**TG 22:6_42:7**

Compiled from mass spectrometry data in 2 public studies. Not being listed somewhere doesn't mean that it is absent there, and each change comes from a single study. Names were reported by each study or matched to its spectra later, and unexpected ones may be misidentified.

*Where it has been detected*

• liver (Mus musculus)	1 study
• liver tumor (Mus musculus)	1 study

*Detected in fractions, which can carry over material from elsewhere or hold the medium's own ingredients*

• SH-SY5Y cells, endolysosomes (Homo sapiens)	1 study

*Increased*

• high fat diet vs control diet, both PBS injected — liver of adult male C57BL/6N mice — 7.7× (n=4)
• tumor vs adjacent liver, high fat diet with diethylnitrosamine — hepatocellular carcinoma tumor tissue of adult male C57BL/6N mice vs liver of adult male C57BL/6N mice — 4.5× (n=4)